# Derlin (DERL1) in Canis lupus

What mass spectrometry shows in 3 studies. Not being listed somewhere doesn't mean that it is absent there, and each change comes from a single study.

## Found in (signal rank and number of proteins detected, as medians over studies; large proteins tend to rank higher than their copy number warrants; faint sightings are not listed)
- mammary tumor [#1100 of 2000 (1 study)]
- endothelial colony-forming cells [#2200 of 7200 (1 study)]

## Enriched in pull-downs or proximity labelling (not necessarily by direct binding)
- claudin 15 pull-down vs GFP alone — anti-GFP pull-downs from MDCK-C7 cells expressing tagged human claudins or GFP — 3.2× (n=4)
- claudin 18.1 pull-down vs GFP alone — anti-GFP pull-downs from MDCK-C7 cells expressing tagged human claudins or GFP — 2.4× (n=4)
- claudin 5 pull-down vs GFP alone — anti-GFP pull-downs from MDCK-C7 cells expressing tagged human claudins or GFP — quantified only in Claudin 5 (n=4)